Title: Dmel\CG15343 (pyridoxal 5'-phosphate synthase), Drosophila melanogaster

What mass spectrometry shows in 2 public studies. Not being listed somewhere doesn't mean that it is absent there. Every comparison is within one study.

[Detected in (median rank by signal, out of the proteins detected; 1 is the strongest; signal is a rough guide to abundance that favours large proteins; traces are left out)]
- prepupa	rank 1600 of 6900 (1 study)
- larva	rank 2300 of 5100 (2 studies, 2200 to 2300)

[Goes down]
- POLγ exonuclease-deficient mtDNA mutator vs tamas wild-type control, in fat body of third instar Drosophila melanogaster larvae: 1.8× (n=4)
- POLγ exonuclease-deficient mtDNA mutator vs tamas wild-type control, in whole third instar Drosophila melanogaster larvae: 1.9× (n=4)